Drosophila melanogaster Fer1HCH (Ferritin heavy chain) [Q7KRU8]

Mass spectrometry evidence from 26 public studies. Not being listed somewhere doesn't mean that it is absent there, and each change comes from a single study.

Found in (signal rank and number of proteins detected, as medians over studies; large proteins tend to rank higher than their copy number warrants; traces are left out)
- head — #200 of 4600 (4 studies, 110 to 350)
- testis — #260 of 5700 (1 study)
- whole body — #260 of 2500 (4 studies, 63 to 600)
- embryo — #270 of 1600 (1 study)
- S2 cells — #260 of 1400 (1 study)
- S2 cells (Drosophila melanogaster with Cricket paralysis virus) — #280 of 1400 (1 study)
- flight muscle — #450 of 2200 (1 study)
- female reproductive tract — #580 of 1700 (1 study)
- midgut — #630 of 1400 (3 studies, 200 to 630)
- preblastoderm embryo extract — #970 of 2500 (1 study)
- S2R+ cells — #1500 of 4200 (1 study)
- male accessory gland — #1000 of 1600 (1 study)
- prepupa — #3900 of 6900 (1 study)

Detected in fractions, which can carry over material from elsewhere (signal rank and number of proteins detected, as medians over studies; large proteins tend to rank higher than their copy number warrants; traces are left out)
- brain, mitochondria — #470 of 2000 (1 study)
- embryo, nucleus — #750 of 3600 (1 study)
- L2-4 cells, membranes — #840 of 3900 (1 study)
- L2-4 cells, soluble nuclear extract — #1100 of 3800 (1 study)

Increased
- indirect flight muscles of adult Drosophila melanogaster | salm knockdown vs wild type | 3.6× (n=2)
- Drosophila melanogaster prepupae | Lsp2 knockdown vs control | 1.9× (n=6)

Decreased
- dissected guts of adult male Drosophila melanogaster | P. entomophila infection (6 h) vs uninfected | 4.4× (n=5)
- dissected guts of adult male Drosophila melanogaster | P. entomophila infection (16 h) vs uninfected | 9.2× (n=5)
- dissected guts of adult female Drosophila melanogaster | P. entomophila infection (16 h) vs uninfected | 9.4× (n=5)
- midguts of w1118 Drosophila melanogaster animals | 0 h RPF vs -4 h RPF | 1.5× (n=4)

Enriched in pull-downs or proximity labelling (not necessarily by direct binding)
- anti-GFP pull-downs from 0-2 hour old Drosophila melanogaster embryos | GFP-Muskelin pull-down vs non-transgenic control pull-down | quantified only in GFP-Muskelin (n=2)
- NeutrAvidin pull-downs of biotinylated proteins from fat body of Drosophila melanogaster larvae 6 h after wing imaginal disc ablation | Golgi Mgat2-TurboID vs cytosolic V5-TurboID labeling | 150× (n=3)
- NeutrAvidin pull-downs of biotinylated proteins from fat body of Drosophila melanogaster larvae 6 h after wing imaginal disc ablation | ER BirA*G3-ER vs cytosolic V5-TurboID labeling | 29× (n=3)
- NeutrAvidin pull-downs of biotinylated proteins from fat body of Drosophila melanogaster larvae 6 h after wing imaginal disc ablation | Golgi Mgat2-TurboID vs lacZ without TurboID | 58× (n=3)
- NeutrAvidin pull-downs of biotinylated proteins from fat body of Drosophila melanogaster larvae 0 h after wing imaginal disc ablation | Golgi Mgat2-TurboID vs cytosolic V5-TurboID labeling | 32× (n=3); this study has 5 more such comparisons
- biotinylated proteins pulled down from larval hemolymph of Drosophila melanogaster expressing a biotin ligase in the fat body | Golgi Mgat2-TurboID vs cytosolic V5-TurboID | 70× (n=3)
- biotinylated proteins pulled down from larval hemolymph of Drosophila melanogaster expressing a biotin ligase in the fat body | Golgi Mgat2-TurboID vs lacZ control without TurboID | quantified only in Golgi Mgat2-TurboID (n=3)
- biotinylated proteins pulled down from larval hemolymph of Drosophila melanogaster expressing a biotin ligase in the fat body | ER BirA*G3-ER vs lacZ control without TurboID | quantified only in ER BirA*G3 (n=3)
- streptavidin pull-downs of biotinylated proteins from Drosophila S2 cells | dSTING-MiniTurbo pull-down vs EGFP control | 9.8× (n=6)

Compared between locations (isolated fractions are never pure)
- Drosophila melanogaster | jump muscle vs flight muscle | 2.2× higher (n=2)